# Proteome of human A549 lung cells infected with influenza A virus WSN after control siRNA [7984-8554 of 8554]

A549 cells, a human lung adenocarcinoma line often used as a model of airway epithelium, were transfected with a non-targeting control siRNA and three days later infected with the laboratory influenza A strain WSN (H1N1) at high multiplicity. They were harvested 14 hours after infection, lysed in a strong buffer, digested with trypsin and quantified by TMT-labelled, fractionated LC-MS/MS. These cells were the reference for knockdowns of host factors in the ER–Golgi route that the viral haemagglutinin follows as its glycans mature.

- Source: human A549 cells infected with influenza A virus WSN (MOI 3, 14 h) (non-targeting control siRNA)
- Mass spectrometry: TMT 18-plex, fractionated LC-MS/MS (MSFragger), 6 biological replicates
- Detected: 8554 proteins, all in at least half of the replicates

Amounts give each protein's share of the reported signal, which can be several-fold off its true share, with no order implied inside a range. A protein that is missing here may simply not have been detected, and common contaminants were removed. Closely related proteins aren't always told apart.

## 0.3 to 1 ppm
- ABAT 4-aminobutyrate aminotransferase, mitochondrial
- ABHD17B Alpha/beta hydrolase domain-containing protein 17B
- ACACB Acetyl-CoA carboxylase 2
- ACOT4 Peroxisomal succinyl-coenzyme A thioesterase
- ACSS3 Acyl-CoA synthetase short-chain family member 3, mitochondrial
- ACTR3B Actin-related protein 3B
- ADGRF4 Adhesion G protein-coupled receptor F4
- ADPRH ADP-ribosylhydrolase ARH1
- AKR1C4 Aldo-keto reductase family 1 member C4
- AKTIP AKT-interacting protein
- AMPD3 AMP deaminase 3
- ANKRD10 Ankyrin repeat domain-containing protein 10
- ANXA2P2 Putative annexin A2-like protein
- AP5S1 AP-5 complex subunit sigma-1
- AP5Z1 AP-5 complex subunit zeta-1
- APPBP2 Amyloid protein-binding protein 2
- ARHGDIB Rho GDP-dissociation inhibitor 2
- ARL5A ADP-ribosylation factor-like protein 5A
- ARSK Arylsulfatase K
- ASB3 Ankyrin repeat and SOCS box protein 3
- ASB6 Ankyrin repeat and SOCS box protein 6
- ATP7B Copper-transporting ATPase 2
- ATXN7L1 Ataxin-7-like protein 1
- B4GALT5 Beta-1,4-galactosyltransferase 5
- BMPR1A Bone morphogenetic protein receptor type-1A
- BTN3A1 Butyrophilin subfamily 3 member A1
- C19orf12 Protein C19orf12
- C2orf76 UPF0538 protein C2orf76
- C6orf47 Uncharacterized protein C6orf47
- CACNB3 Voltage-dependent L-type calcium channel subunit beta-3
- CDA Cytidine deaminase
- CENPE Centromere-associated protein E
- CEP162 Centrosomal protein of 162 kDa
- CES2 Cocaine esterase
- CHD5 Chromodomain-helicase-DNA-binding protein 5
- CINP Cyclin-dependent kinase 2-interacting protein
- COQ10B Coenzyme Q-binding protein COQ10 homolog B, mitochondrial
- CREM cAMP-responsive element modulator
- CRTC3 CREB-regulated transcription coactivator 3
- CSF1 Macrophage colony-stimulating factor 1
- CSNK1E Casein kinase I isoform epsilon
- CTTNBP2 Cortactin-binding protein 2
- CYB561 Transmembrane ascorbate-dependent reductase CYB561
- DCDC1 Doublecortin domain-containing protein 1
- DDX11L8 Putative ATP-dependent DNA helicase DDX11-like protein 8
- DENND2B DENN domain-containing protein 2B
- DHRS11 Dehydrogenase/reductase SDR family member 11
- DIPK1B Divergent protein kinase domain 1B
- DLG3 Disks large homolog 3
- DMD Dystrophin
- DPY19L4 Probable C-mannosyltransferase DPY19L4
- DYRK1B Dual specificity tyrosine-phosphorylation-regulated kinase 1B
- EBF3 Transcription factor COE3
- EEF1AKMT4 EEF1A lysine methyltransferase 4
- ELF3 ETS-related transcription factor Elf-3
- EPB41L4A Band 4.1-like protein 4A
- EPB41L4B Band 4.1-like protein 4B
- EPHB3 Ephrin type-B receptor 3
- ERRFI1 ERBB receptor feedback inhibitor 1
- ESAM Endothelial cell-selective adhesion molecule
- ETS2 Protein C-ets-2
- FADS3 Fatty acid desaturase 3
- FAIM Fas apoptotic inhibitory molecule 1
- FBXL15 F-box/LRR-repeat protein 15
- FBXW4 F-box/WD repeat-containing protein 4
- FCHO1 F-BAR domain only protein 1
- FCSK L-fucose kinase
- FICD Protein adenylyltransferase FICD
- FILIP1 Filamin-A-interacting protein 1
- GINM1 Glycoprotein integral membrane protein 1
- GNG2 Guanine nucleotide-binding protein G(I)/G(S)/G(O) subunit gamma-2
- GNG4 Guanine nucleotide-binding protein G(I)/G(S)/G(O) subunit gamma-4
- GSTA1 Glutathione S-transferase A1
- GUCY2F Retinal guanylyl cyclase 2
- HIKESHI Protein Hikeshi
- HLA-E HLA class I histocompatibility antigen, alpha chain E
- HPS4 BLOC-3 complex member HPS4
- HTRA1 Serine protease HTRA1
- IL17RC Interleukin-17 receptor C
- IQCB1 IQ calmodulin-binding motif-containing protein 1
- ITFG2 KICSTOR complex protein ITFG2
- ITGB3BP Centromere protein R
- ITM2C Integral membrane protein 2C
- JRKL Jerky protein homolog-like
- KALRN Kalirin
- KATNBL1 KATNB1-like protein 1
- KBTBD7 Kelch repeat and BTB domain-containing protein 7
- KCNK6 Potassium channel subfamily K member 6
- KIAA0513 Uncharacterized protein KIAA0513
- KLF3 Krueppel-like factor 3
- KLF5 Krueppel-like factor 5
- KLHL21 Kelch-like protein 21
- KLHL25 Kelch-like protein 25
- KLHL4 Kelch-like protein 4
- L1CAM Neural cell adhesion molecule L1
- LARGE1 Xylosyl- and glucuronyltransferase LARGE1
- LDHC L-lactate dehydrogenase C chain
- LMBRD1 Lysosomal cobalamin transport escort protein LMBD1
- LNX2 Ligand of Numb protein X 2
- MACIR Macrophage immunometabolism regulator
- MANEA Glycoprotein endo-alpha-1,2-mannosidase
- MAP2K5 Dual specificity mitogen-activated protein kinase kinase 5
- MAPDA N6-Methyl-AMP deaminase
- MBNL2 Muscleblind-like protein 2
- MCF2L Guanine nucleotide exchange factor DBS
- MCM9 DNA helicase MCM9
- METAP1D Methionine aminopeptidase 1D, mitochondrial
- MLXIP MLX-interacting protein
- MMADHC Cobalamin trafficking protein CblD
- MNX1 Motor neuron and pancreas homeobox protein 1
- MORC4 MORC family CW-type zinc finger protein 4
- MPHOSPH9 M-phase phosphoprotein 9
- MPLKIP M-phase-specific PLK1-interacting protein
- MRFAP1 MORF4 family-associated protein 1
- MYH11 Myosin-11
- MYH7 Myosin-7
- NAAA N-acylethanolamine-hydrolyzing acid amidase
- NBR1 Next to BRCA1 gene 1 protein
- NCALD Neurocalcin-delta
- NDST2 Bifunctional heparan sulfate N-deacetylase/N-sulfotransferase 2
- NFATC2 Nuclear factor of activated T-cells, cytoplasmic 2
- NOCT Nocturnin
- NPRL3 GATOR1 complex protein NPRL3
- NR5A2 Nuclear receptor subfamily 5 group A member 2
- NTAN1 Protein N-terminal asparagine amidohydrolase
- NTAQ1 Protein N-terminal glutamine amidohydrolase
- PAOX Peroxisomal N(1)-acetyl-spermine/spermidine oxidase
- PDCL Phosducin-like protein
- PDE10A cAMP and cAMP-inhibited cGMP 3',5'-cyclic phosphodiesterase 10A
- PDE3B cGMP-inhibited 3',5'-cyclic phosphodiesterase 3B
- PET100 Protein PET100 homolog, mitochondrial
- PEX11A Peroxisomal membrane protein 11A
- PEX26 Peroxisome assembly protein 26
- PHACTR2 Phosphatase and actin regulator 2
- PHLDA3 Pleckstrin homology-like domain family A member 3
- PIAS2 E3 SUMO-protein ligase PIAS2
- PLEKHA3 Pleckstrin homology domain-containing family A member 3
- PLPP1 Phospholipid phosphatase 1
- PPM1D Protein phosphatase 1D
- PPP2R3A Serine/threonine-protein phosphatase 2A regulatory subunit B'' subunit alpha
- PRELID3B PRELI domain containing protein 3B
- PRKY Putative serine/threonine-protein kinase PRKY
- PROS1 Vitamin K-dependent protein S
- PROSER1 Proline and serine-rich protein 1
- PRXL2B Prostamide/prostaglandin F synthase
- PRXL2C Peroxiredoxin-like 2C
- RAB33A Ras-related protein Rab-33A
- RAB38 Ras-related protein Rab-38
- RAB40B Ras-related protein Rab-40B
- RASA4B Ras GTPase-activating protein 4B
- RCHY1 RING finger and CHY zinc finger domain-containing protein 1
- RCN3 Reticulocalbin-3
- RFXAP Regulatory factor X-associated protein
- RIMOC1 RAB7A-interacting MON1-CCZ1 complex subunit 1
- RNF10 E3 ubiquitin-protein ligase RNF10
- RPL3L Ribosomal protein uL3-like
- SANBR SANT and BTB domain regulator of class switch recombination
- SCIN Scinderin
- SDR16C5 Epidermal retinol dehydrogenase 2
- SIM2 Single-minded homolog 2
- SIX5 Homeobox protein SIX5
- SLC19A3 Thiamine transporter 2
- SLC25A30 Kidney mitochondrial carrier protein 1
- SLC2A8 Solute carrier family 2, facilitated glucose transporter member 8
- SLC35F2 Solute carrier family 35 member F2
- SLC40A1 Ferroportin
- SLC49A4 Solute carrier family 49 member 4
- SLC7A2 Cationic amino acid transporter 2
- SLIT3 Slit homolog 3 protein
- SMOX Spermine oxidase
- SNRK SNF-related serine/threonine-protein kinase
- SORBS1 Sorbin and SH3 domain-containing protein 1
- SPATA33 Spermatogenesis-associated protein 33
- SPTLC3 Serine palmitoyltransferase 3
- STC2 Stanniocalcin-2
- STX1A Syntaxin-1A
- TEC Tyrosine-protein kinase Tec
- TFEB Transcription factor EB
- THY1 Thy-1 membrane glycoprotein
- TMEM128 Transmembrane protein 128
- TMEM167B Protein kish-B
- TMEM248 Transmembrane protein 248
- TMEM39A Transmembrane protein 39A
- TMEM53 Transmembrane protein 53
- TMEM62 Transmembrane protein 62
- TTC39B Tetratricopeptide repeat protein 39B
- TULP3 Tubby-related protein 3
- TUT1 Speckle targeted PIP5K1A-regulated poly(A) polymerase
- UBE2E2 Ubiquitin-conjugating enzyme E2 E2
- UBE2Q2 Ubiquitin-conjugating enzyme E2 Q2
- UGT1A3 UDP-glucuronosyltransferase 1A3
- USP31 Ubiquitin carboxyl-terminal hydrolase 31
- USP38 Ubiquitin carboxyl-terminal hydrolase 38
- VAMP2 Vesicle-associated membrane protein 2
- VWA5B2 von Willebrand factor A domain-containing protein 5B2
- WDR73 Integrator complex assembly factor WDR73
- WIPI1 WD repeat domain phosphoinositide-interacting protein 1
- ZBTB24 Zinc finger and BTB domain-containing protein 24
- ZDHHC16 Palmitoyltransferase ZDHHC16
- ZIC3 Zinc finger protein ZIC 3
- ZNF276 Zinc finger protein 276
- ZNF302 Zinc finger protein 302
- ZNF317 Zinc finger protein 317
- ZNF408 Zinc finger protein 408
- ZNF524 Zinc finger protein 524
- ZNF627 Zinc finger protein 627
- ZNF688 Zinc finger protein 688

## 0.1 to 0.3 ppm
- ABCA1 Phospholipid-transporting ATPase ABCA1
- ABCA12 Glucosylceramide transporter ABCA12
- ABHD18 Protein ABHD18
- ABITRAM Protein Abitram
- ABLIM3 Actin-binding LIM protein 3
- ADAT2 tRNA-specific adenosine deaminase 2
- AGR3 Anterior gradient protein 3
- AKR1B15 Aldo-keto reductase family 1 member B15
- ALKBH7 Alpha-ketoglutarate-dependent dioxygenase alkB homolog 7, mitochondrial
- ANKRD13B Ankyrin repeat domain-containing protein 13B
- ANKRD13D Ankyrin repeat domain-containing protein 13D
- ANKRD16 Ankyrin repeat domain-containing protein 16
- ANXA10 Annexin A10
- APH1B Gamma-secretase subunit APH-1B
- ARG2 Arginase-2, mitochondrial
- ARHGAP24 Rho GTPase-activating protein 24
- ARHGAP8 Rho GTPase-activating protein 8
- ARHGEF3 Rho guanine nucleotide exchange factor 3
- ARHGEF6 Rho guanine nucleotide exchange factor 6
- ARNT2 Aryl hydrocarbon receptor nuclear translocator 2
- ATAT1 Alpha-tubulin N-acetyltransferase 1
- ATP23 Mitochondrial inner membrane protease ATP23 homolog
- ATP6V1E2 V-type proton ATPase subunit E 2
- ATP8B2 Phospholipid-transporting ATPase ID
- BCAS4 Breast carcinoma-amplified sequence 4
- BRWD3 Bromodomain and WD repeat-containing protein 3
- BTBD1 BTB/POZ domain-containing protein 1
- C1orf50 Uncharacterized protein C1orf50
- C2orf68 UPF0561 protein C2orf68
- C3 Complement C3
- CAND2 Cullin-associated NEDD8-dissociated protein 2
- CCDC57 Coiled-coil domain-containing protein 57
- CCNDBP1 Cyclin-D1-binding protein 1
- CCNQ Cyclin-Q
- CCSER2 Serine-rich coiled-coil domain-containing protein 2
- CDC25C M-phase inducer phosphatase 3
- CDC42BPG Serine/threonine-protein kinase MRCK gamma
- CDC7 Cell division cycle 7-related protein kinase
- CDCA7L Cell division cycle-associated 7-like protein
- CEBPD CCAAT/enhancer-binding protein delta
- CHKB Choline/ethanolamine kinase
- CLCN2 Chloride channel protein 2
- CLIP4 CAP-Gly domain-containing linker protein 4
- CLUAP1 Clusterin-associated protein 1
- COMMD8 COMM domain-containing protein 8
- CPEB1 Cytoplasmic polyadenylation element-binding protein 1
- CRCP DNA-directed RNA polymerase III subunit RPC9
- CRTC1 CREB-regulated transcription coactivator 1
- CRY1 Cryptochrome-1
- CTDSPL CTD small phosphatase-like protein
- CUL9 Cullin-9
- CYB5R2 NADH-cytochrome b5 reductase 2
- CYP4V2 Cytochrome P450 4V2
- DALRD3 DALR anticodon-binding domain-containing protein 3
- DCUN1D4 DCN1-like protein 4
- DENND5A DENN domain-containing protein 5A
- DEPDC7 DEP domain-containing protein 7
- DGCR6 Protein DGCR6
- DGKD Diacylglycerol kinase delta
- DIP2C Disco-interacting protein 2 homolog C
- DISP2 Protein dispatched homolog 2
- DNA2 DNA replication ATP-dependent helicase/nuclease DNA2
- DPYD Dihydropyrimidine dehydrogenase [NADP(+)]
- DUSP4 Dual specificity protein phosphatase 4
- E2F5 Transcription factor E2F5
- EDEM1 ER degradation-enhancing alpha-mannosidase-like protein 1
- EIF4EBP2 Eukaryotic translation initiation factor 4E-binding protein 2
- EPPK1 Epiplakin
- ERAP2 Endoplasmic reticulum aminopeptidase 2
- ESRRB Steroid hormone receptor ERR2
- ETV3 ETS translocation variant 3
- EXO1 Exonuclease 1
- FANCL E3 ubiquitin-protein ligase FANCL
- FBLL1 RNA 2'-O-methyltransferase FBLL1
- FBXL8 F-box/LRR-repeat protein 8
- FGD1 FYVE, RhoGEF and PH domain-containing protein 1
- FGR Tyrosine-protein kinase Fgr
- FMN2 Formin-2
- FSBP Fibrinogen silencer-binding protein
- GANC Neutral alpha-glucosidase C
- GNAO1 Guanine nucleotide-binding protein G(o) subunit alpha
- GPATCH2 G patch domain-containing protein 2
- GPATCH3 G patch domain-containing protein 3
- GPRIN2 G protein-regulated inducer of neurite outgrowth 2
- GPSM2 G-protein-signaling modulator 2
- GRAMD2B GRAM domain-containing protein 2B
- GRK5 G protein-coupled receptor kinase 5
- GSTM4 Glutathione S-transferase Mu 4
- H2BC18 Histone H2B type 2-F
- H4C7 Histone H4-like protein type G
- HACD4 Very-long-chain (3R)-3-hydroxyacyl-CoA dehydratase 4
- HDAC8 Histone deacetylase 8
- HES1 Transcription factor HES-1
- HLA-C HLA class I histocompatibility antigen, C alpha chain
- HMBOX1 Homeobox-containing protein 1
- HOMEZ Homeobox and leucine zipper protein Homez
- ICA1 Islet cell autoantigen 1
- ILRUN Protein ILRUN
- INPP5J Phosphatidylinositol 4,5-bisphosphate 5-phosphatase A
- ISL2 Insulin gene enhancer protein ISL-2
- ITGB1BP1 Integrin beta-1-binding protein 1
- ITGB6 Integrin beta-6
- KAT14 Cysteine-rich protein 2-binding protein
- KCTD5 BTB/POZ domain-containing protein KCTD5
- KCTD6 BTB/POZ domain-containing protein KCTD6
- KIRREL3 Kin of IRRE-like protein 3
- KPNA5 Importin subunit alpha-6
- LAMB3 Laminin subunit beta-3
- LAMC2 Laminin subunit gamma-2
- LATS2 Serine/threonine-protein kinase LATS2
- LBH Protein LBH
- LCP1 Plastin-2
- LIN7B Protein lin-7 homolog B
- LIPE Hormone-sensitive lipase
- LRFN1 Leucine-rich repeat and fibronectin type III domain-containing protein 1
- LRMDA Leucine-rich melanocyte differentiation-associated protein
- LRRC4B Leucine-rich repeat-containing protein 4B
- LSM11 U7 snRNA-associated Sm-like protein LSm11
- LTBP1 Latent-transforming growth factor beta-binding protein 1
- LTO1 Protein LTO1 homolog
- MAGED4 Melanoma-associated antigen D4
- MAPKAPK5 MAP kinase-activated protein kinase 5
- MAST3 Microtubule-associated serine/threonine-protein kinase 3
- MAST4 Microtubule-associated serine/threonine-protein kinase 4
- MCTP1 Multiple C2 and transmembrane domain-containing protein 1
- METTL6 tRNA N(3)-cytidine methyltransferase METTL6
- MFAP3L Microfibrillar-associated protein 3-like
- MID1IP1 Mid1-interacting protein 1
- MIER2 Mesoderm induction early response protein 2
- MLX Max-like protein X
- MMP7 Matrilysin
- MT-CO1 Cytochrome c oxidase subunit 1
- MVB12A Multivesicular body subunit 12A
- MZT1 Mitotic-spindle organizing protein 1
- NAP1L5 Nucleosome assembly protein 1-like 5
- NDEL1 Nuclear distribution protein nudE-like 1
- NDFIP1 NEDD4 family-interacting protein 1
- NDRG4 Protein NDRG4
- NFKBIE NF-kappa-B inhibitor epsilon
- NLRP7 NACHT, LRR and PYD domains-containing protein 7
- NOTCH1 Neurogenic locus notch homolog protein 1
- NPAS2 Neuronal PAS domain-containing protein 2
- NPHP3 Nephrocystin-3
- NR4A1 Nuclear receptor subfamily 4immunitygroup A member 1
- NR4A2 Nuclear receptor subfamily 4 group A member 2
- NRBP2 Nuclear receptor-binding protein 2
- NUDT13 NAD(P)H pyrophosphatase NUDT13, mitochondrial
- OIP5 Protein Mis18-beta
- P4HA3 Prolyl 4-hydroxylase subunit alpha-3
- PALB2 Partner and localizer of BRCA2
- PCGF1 Polycomb group RING finger protein 1
- PCMTD2 Protein-L-isoaspartate O-methyltransferase domain-containing protein 2
- PER1 Period circadian protein homolog 1
- PER2 Period circadian protein homolog 2
- PGAP1 GPI inositol-deacylase
- PGK2 Phosphoglycerate kinase 2
- PGM5 Phosphoglucomutase-like protein 5
- PIK3CD Phosphatidylinositol 4,5-bisphosphate 3-kinase catalytic subunit delta isoform
- PIP5K1C Phosphatidylinositol 4-phosphate 5-kinase type-1 gamma
- PITX1 Pituitary homeobox 1
- PKN3 Serine/threonine-protein kinase N3
- PLCB1 1-phosphatidylinositol 4,5-bisphosphate phosphodiesterase beta-1
- PLEKHA8 Pleckstrin homology domain-containing family A member 8
- PLEKHN1 Pleckstrin homology domain-containing family N member 1
- PLSCR4 Phospholipid scramblase 4
- PMS2CL Protein PMS2CL
- PMS2P11 Putative postmeiotic segregation increased 2-like protein 11
- POLR2J2 DNA-directed RNA polymerase II subunit RPB11-b1
- PPIP5K1 Inositol hexakisphosphate and diphosphoinositol-pentakisphosphate kinase 1
- PRKCB Protein kinase C beta type
- PRKCH Protein kinase C eta type
- PTPRH Receptor-type tyrosine-protein phosphatase H
- PTPRS Receptor-type tyrosine-protein phosphatase S
- PTS 6-pyruvoyl tetrahydrobiopterin synthase
- RASAL1 RasGAP-activating-like protein 1
- RBM18 Probable RNA-binding protein 18
- RLIG1 RNA ligase 1
- RPS6KA6 Ribosomal protein S6 kinase alpha-6
- RRAD GTP-binding protein RAD
- RWDD3 RWD domain-containing protein 3
- SCMH1 Polycomb protein SCMH1
- SEMA3A Semaphorin-3A
- SENP5 Sentrin-specific protease 5
- SERAC1 Protein SERAC1
- SESTD1 SEC14 domain and spectrin repeat-containing protein 1
- SIK3 Serine/threonine-protein kinase SIK3
- SINHCAF SIN3-HDAC complex-associated factor
- SLC22A17 Solute carrier family 22 member 17
- SLC25A23 Mitochondrial adenyl nucleotide antiporter SLC25A23
- SLC35D2 Nucleotide sugar transporter SLC35D2
- SLC35F5 Solute carrier family 35 member F5
- SLFN13 Schlafen family member 13
- SLPI Antileukoproteinase
- SNAPC3 snRNA-activating protein complex subunit 3
- SNX21 Sorting nexin-21
- SNX24 Sorting nexin-24
- SNX29 Sorting nexin-29
- SOS2 Son of sevenless homolog 2
- ST3GAL4 CMP-N-acetylneuraminate-beta-galactosamide-alpha-2,3-sialyltransferase 4
- STAT4 Signal transducer and activator of transcription 4
- STOML1 Stomatin-like protein 1
- STON2 Stonin-2
- SYT17 Synaptotagmin-17
- TAB3 TGF-beta-activated kinase 1 and MAP3K7-binding protein 3
- TADA2A Transcriptional adapter 2-alpha
- TBC1D25 TBC1 domain family member 25
- TCAIM T-cell activation inhibitor, mitochondrial
- TCTN2 Tectonic-2
- TEDC2 Tubulin epsilon and delta complex protein 2
- TEPSIN AP-4 complex accessory subunit Tepsin
- TET1 Methylcytosine dioxygenase TET1
- THSD4 Thrombospondin type-1 domain-containing protein 4
- TMEM151A Transmembrane protein 151A
- TNFRSF21 Tumor necrosis factor receptor superfamily member 21
- TOGARAM1 TOG array regulator of axonemal microtubules protein 1
- TOR2A Torsin-2A
- TRIM14 Tripartite motif-containing protein 14
- TRIM2 Tripartite motif-containing protein 2
- TRIM46 Tripartite motif-containing protein 46
- TROAP Tastin
- TSPAN33 Tetraspanin-33
- TTC3 E3 ubiquitin-protein ligase TTC3
- TTC39A Tetratricopeptide repeat protein 39A
- TTC8 Tetratricopeptide repeat protein 8
- TWSG1 Twisted gastrulation protein homolog 1
- TXNDC16 Thioredoxin domain-containing protein 16
- TXNIP Thioredoxin-interacting protein
- UBE2J2 Ubiquitin-conjugating enzyme E2 J2
- UBE3D E3 ubiquitin-protein ligase E3D
- UBL3 Ubiquitin-like protein 3
- UCK1 Uridine-cytidine kinase 1
- UGT1A7 UDP-glucuronosyltransferase 1A7
- UGT2B15 UDP-glucuronosyltransferase 2B15
- UNC80 Protein unc-80 homolog
- UPF3A Regulator of nonsense transcripts 3A
- UTY Histone demethylase UTY
- VANGL2 Vang-like protein 2
- VPS9D1 VPS9 domain-containing protein 1
- WDR17 WD repeat-containing protein 17
- YAE1 Protein YAE1 homolog
- YDJC Carbohydrate deacetylase
- ZBTB17 Zinc finger and BTB domain-containing protein 17
- ZBTB45 Zinc finger and BTB domain-containing protein 45
- ZC3H12C Probable ribonuclease ZC3H12C
- ZDBF2 DBF4-type zinc finger-containing protein 2
- ZFHX4 Zinc finger homeobox protein 4
- ZHX3 Zinc fingers and homeoboxes protein 3
- ZMAT4 Zinc finger matrin-type protein 4
- ZNF114 Zinc finger protein 114
- ZNF142 Zinc finger protein 142
- ZNF202 Zinc finger protein 202
- ZNF22 Zinc finger protein 22
- ZNF23 Zinc finger protein 23
- ZNF251 Zinc finger protein 251
- ZNF277 Zinc finger protein 277
- ZNF30 Zinc finger protein 30
- ZNF300 Zinc finger protein 300
- ZNF34 Zinc finger protein 34
- ZNF341 Zinc finger protein 341
- ZNF480 Zinc finger protein 480
- ZNF526 Zinc finger protein 526
- ZNF551 Zinc finger protein 551
- ZNF581 Zinc finger protein 581
- ZNF639 Zinc finger protein 639
- ZNF689 Zinc finger protein 689
- ZNF7 Zinc finger protein 7
- ZNF746 Zinc finger protein 746
- ZNF777 Zinc finger protein 777
- ZNF780A Zinc finger protein 780A
- ZNF845 Zinc finger protein 845
- ZNRF2 E3 ubiquitin-protein ligase ZNRF2

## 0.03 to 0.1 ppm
- ABCB9 ABC-type oligopeptide transporter ABCB9
- ACVR1B Activin receptor type-1B
- ADGRE2 Adhesion G protein-coupled receptor E2
- AEN Apoptosis-enhancing nuclease
- AMD1 S-adenosylmethionine decarboxylase proenzyme
- APBA2 Amyloid-beta A4 precursor protein-binding family A member 2
- APBA3 Amyloid-beta A4 precursor protein-binding family A member 3
- APLP1 Amyloid beta precursor like protein 1
- AUTS2 Autism susceptibility gene 2 protein
- CAPRIN2 Caprin-2
- CAPS Calcyphosin
- CARD6 Caspase recruitment domain-containing protein 6
- CEP164 Centrosomal protein of 164 kDa
- CPTP Ceramide-1-phosphate transfer protein
- CSMD2 CUB and sushi domain-containing protein 2
- DDX25 ATP-dependent RNA helicase DDX25
- ELK1 ETS domain-containing protein Elk-1
- FAM234B Protein FAM234B
- FBXO42 F-box only protein 42
- FZD3 Frizzled-3
- GRK3 G protein-coupled receptor kinase 3
- GXYLT2 Glucoside xylosyltransferase 2
- HACE1 E3 ubiquitin-protein ligase HACE1
- HDAC5 Histone deacetylase 5
- HPS1 BLOC-3 complex member HPS1
- IL17RA Interleukin-17 receptor A
- IL18R1 Interleukin-18 receptor 1
- KAZN Kazrin
- KBTBD3 Kelch repeat and BTB domain-containing protein 3
- KIF21B Kinesin-like protein KIF21B
- MAP3K5 Mitogen-activated protein kinase kinase kinase 5
- METTL22 Methyltransferase-like protein 22
- MND1 Meiotic nuclear division protein 1 homolog
- MSI1 RNA-binding protein Musashi homolog 1
- MSL3B MSL complex subunit 3B
- MTHFD2L Bifunctional methylenetetrahydrofolate dehydrogenase/cyclohydrolase 2, mitochondrial
- MUC5B Mucin-5B
- MYSM1 Deubiquitinase MYSM1
- NEU3 Sialidase-3
- NFATC1 Nuclear factor of activated T-cells, cytoplasmic 1
- NLGN2 Neuroligin-2
- NR4A3 Nuclear receptor subfamily 4 group A member 3
- NUAK1 NUAK family SNF1-like kinase 1
- OSBP2 Oxysterol-binding protein 2
- OSBPL7 Oxysterol-binding protein-related protein 7
- OTUB2 Ubiquitin thioesterase OTUB2
- PAM Peptidyl-glycine alpha-amidating monooxygenase
- PAQR7 Membrane progestin receptor alpha
- PJA2 E3 ubiquitin-protein ligase Praja-2
- PLEKHG4 Puratrophin-1
- PLK4 Serine/threonine-protein kinase PLK4
- PPP2R5B Serine/threonine-protein phosphatase 2A 56 kDa regulatory subunit beta isoform
- PRMT2 Protein arginine N-methyltransferase 2
- PYGM Glycogen phosphorylase, muscle form
- RARA Retinoic acid receptor alpha
- RBMS3 RNA-binding motif, single-stranded-interacting protein 3
- RCOR2 REST corepressor 2
- RDH12 Retinol dehydrogenase 12
- REV1 DNA repair protein REV1
- RPLP1 Large ribosomal subunit protein P1
- RPUSD1 RNA pseudouridylate synthase domain-containing protein 1
- SLX1A Structure-specific endonuclease subunit SLX1
- SPRY2 Protein sprouty homolog 2
- SPTB Spectrin beta chain, erythrocytic
- SREBF2 Sterol regulatory element-binding protein 2
- STAT5A Signal transducer and activator of transcription 5A
- SYDE1 Rho GTPase-activating protein SYDE1
- TEKT5 Tektin-5
- TGFBR3 Transforming growth factor beta receptor type 3
- TMEM131L Transmembrane protein 131-like
- TMEM132A Transmembrane protein 132A
- TMEM40 Transmembrane protein 40
- TP63 Tumor protein 63
- TRAK2 Trafficking kinesin-binding protein 2
- TUBE1 Tubulin epsilon chain
- TYRO3 Tyrosine-protein kinase receptor TYRO3
- UBOX5 RING finger protein 37
- USP27X Ubiquitin carboxyl-terminal hydrolase 27
- USP53 Ubiquitin carboxyl-terminal hydrolase 53
- USP9Y Ubiquitin carboxyl-terminal hydrolase 9Y
- XDH Xanthine dehydrogenase/oxidase
- ZBTB34 Zinc finger and BTB domain-containing protein 34
- ZEB2 Zinc finger E-box-binding homeobox 2
- ZNF154 Zinc finger protein 154
- ZNF264 Zinc finger protein 264
- ZNF354A Zinc finger protein 354A
- ZNF542P Putative zinc finger protein 542
- ZNF552 Zinc finger protein 552
- ZNF761 Zinc finger protein 761
- ZNF84 Zinc finger protein 84
- ZNRF1 E3 ubiquitin-protein ligase ZNRF1
- ZSCAN26 Zinc finger and SCAN domain-containing protein 26
- ZSWIM6 Zinc finger SWIM domain-containing protein 6